Acy1a (Aminoacylase-1A) in Rattus norvegicus [Q6AYS7]

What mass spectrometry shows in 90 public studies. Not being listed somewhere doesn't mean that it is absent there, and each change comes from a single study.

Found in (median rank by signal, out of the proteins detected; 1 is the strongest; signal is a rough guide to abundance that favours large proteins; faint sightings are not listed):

- kidney [#60 of 4000 (6 studies, 30 to 160)]
- kidney tubules [#140 of 5900 (1 study)]
- urine [#110 of 1900 (1 study)]
- glomerulus [#360 of 6200 (1 study)]
- trigeminal ganglion [#330 of 4800 (1 study)]
- neurointermediate lobe of pituitary [#600 of 7400 (2 studies, 500 to 700)]
- visual cortex [#340 of 1900 (1 study)]
- cultured neuronal cells [#750 of 6300 (1 study)]
- liver [#550 of 3000 (14 studies, middle half 440 to 640)]
- cochlea [#460 of 2000 (1 study)]
- medial prefrontal cortex [#700 of 4500 (1 study)]
- PC12 cells [#630 of 3600 (3 studies, 300 to 940)]
- heart left ventricle [#620 of 3400 (3 studies, 520 to 950)]
- spinal cord [#870 of 5500 (4 studies, 590 to 1100)]
- lateral septum [#720 of 3800 (1 study)]
- primary hepatocytes [#550 of 2200 (1 study)]
- submandibular gland [#860 of 4700 (1 study)]
- heart primordium [#1100 of 7200 (1 study)]
- RCS cells [#770 of 3400 (1 study)]
- heart ventricle [#680 of 2100 (1 study)]
- primitive heart tube [#1300 of 7100 (1 study)]
- heart [#850 of 3100 (12 studies, middle half 700 to 1000)]
- right ventricle [#480 of 1000 (1 study)]
- lung [#1100 of 5100 (3 studies, 820 to 1200)]
- NR8383 cells [#1200 of 6000 (1 study)]
- ovary [#800 of 2300 (1 study)]
- neocortex [#960 of 3300 (1 study)]
- Sertoli cells [#1100 of 4400 (1 study)]
- cerebrospinal fluid [#530 of 990 (1 study)]
- hippocampus [#1100 of 4200 (8 studies, middle half 980 to 1200)]
- frontal cortex [#1300 of 5800 (2 studies, 510 to 2100)]
- medial amygdala [#1200 of 4500 (1 study)]
- thymus [#1200 of 3800 (1 study)]
- C6 cells [#540 of 770 (1 study)]
- skeletal muscle [#990 of 2600 (2 studies, 910 to 1100)]
- brain [#1100 of 3200 (9 studies, middle half 1000 to 1300)]
- nucleus accumbens [#1500 of 5900 (2 studies, 620 to 2400)]
- colon [#860 of 1800 (1 study)]
- bronchoalveolar lavage fluid [#690 of 1100 (1 study)]
- spleen [#1200 of 2600 (1 study)]
- astrocytes [#1400 of 3700 (1 study)]
- INS-1 cells [#1700 of 5000 (1 study)]
- cardiomyocytes [#1300 of 3000 (3 studies, 570 to 1400)]
- spermatids [#1600 of 4200 (1 study)]
- cortical neurons [#1700 of 4700 (1 study)]
- NR8383 macrophages [#910 of 1300 (1 study)]
- spermatocytes [#1700 of 4300 (1 study)]
- prostate [#1700 of 3900 (1 study)]
- cerebellar white matter [#2000 of 4900 (1 study)]
- cardiomyocyte-neuron co-culture [#1600 of 2500 (1 study)]
- cardiac fibroblasts [#1800 of 2800 (1 study)]
- cerebellum molecular layer [#2800 of 5100 (1 study)]
- bone marrow mesenchymal stromal cells [#3700 of 7300 (1 study)]
- atrial cardiomyocytes [#2900 of 4400 (1 study)]

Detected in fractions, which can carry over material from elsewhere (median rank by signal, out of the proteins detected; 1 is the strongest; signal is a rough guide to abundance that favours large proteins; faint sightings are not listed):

- juxtamedullary renal cortex, depleted of abundant proteins [#25 of 1500 (1 study)]
- outer renal cortex, depleted of abundant proteins [#45 of 1500 (1 study)]
- urine, extracellular vesicles [#86 of 410 (1 study)]
- PC12 cells, culture medium [#310 of 1900 (1 study)]
- cultured neuronal cells, culture medium [#510 of 2900 (1 study)]

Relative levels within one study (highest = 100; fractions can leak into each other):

- kidney 100, liver 12, heart 6, brain 3, down to testis 1
- kidney 100, skeletal muscle 2, lung 2, testis 1
- kidney 100, liver 15, brain 7, testis 4

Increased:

- rat primary oligodendrocyte precursor cells differentiated into oligodendrocytes in culture for 72 h after siRNA electroporation; Fbxw7 siRNA knockdown vs non-targeting control siRNA: 1.5-fold (n=5)

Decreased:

- colonic epithelial cells isolated from male Wistar Munich rats; bile acid diet (1% w/w, 10 days) vs control diet: 1.3-fold (n=5)

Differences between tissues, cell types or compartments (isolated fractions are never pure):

- Rattus norvegicus; brain vs liver: 2.1-fold lower (n=3)
- Rattus norvegicus; C6 glioma cells vs astrocytes: quantified only in C6 glioma (n=11)
- Rattus norvegicus; cardiac fibroblasts vs cardiomyocytes: 1.7-fold lower (n=3)
- Rattus norvegicus; kidney vs lung: 43-fold higher (n=8, technical repeats)
- Rattus norvegicus; kidney vs liver: 5.9-fold higher (n=3)
- Rattus norvegicus; tubules vs glomeruli, after ex vivo perifusion: 3.9-fold higher (n=3)
- Rattus norvegicus; liver vs brain: 3.3-fold higher (n=8, technical repeats)
- Rattus norvegicus; lung vs kidney: 53-fold lower (n=4)
- Rattus norvegicus; skeletal muscle vs liver, both fresh frozen: 3.3-fold lower (n=4)
- Rattus norvegicus; leg muscle vs kidney: 41-fold lower (n=4)
- Rattus norvegicus; testis vs liver, both fresh frozen: 8-fold lower (n=4)
- Rattus norvegicus; testis vs kidney: 100-fold lower (n=4)
- Rattus norvegicus; testis vs liver: 3.4-fold lower (n=3)